== Sus scrofa SEMA4A (Semaphorin-4A) ==

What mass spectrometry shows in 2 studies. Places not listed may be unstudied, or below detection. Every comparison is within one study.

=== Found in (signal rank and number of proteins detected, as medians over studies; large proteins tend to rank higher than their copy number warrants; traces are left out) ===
- cerebral cortex: #2500 of 4600 (1 study)
- caudate nucleus: #2700 of 5100 (1 study)

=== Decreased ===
- abdominal sepsis with early APRV vs sham laparotomy [blood plasma of female Yorkshire pigs depleted of abundant proteins, 36 h into the experiment]: 2.3-fold (n=4)